**C-C motif chemokine 21a (Ccl21a) in Mus musculus [P84444]**

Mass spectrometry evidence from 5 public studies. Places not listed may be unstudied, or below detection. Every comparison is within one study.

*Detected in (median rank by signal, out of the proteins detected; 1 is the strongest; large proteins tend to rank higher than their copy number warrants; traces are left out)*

- lung  no. 4000 of 8500 (2 studies, 3300 to 4700)
- glomerulus  no. 4400 of 7400 (2 studies, 3700 to 5100)

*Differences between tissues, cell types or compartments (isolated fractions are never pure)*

- lung vs liver, ZT10 — Mus musculus nuclear extract — 4.5-fold higher (n=3)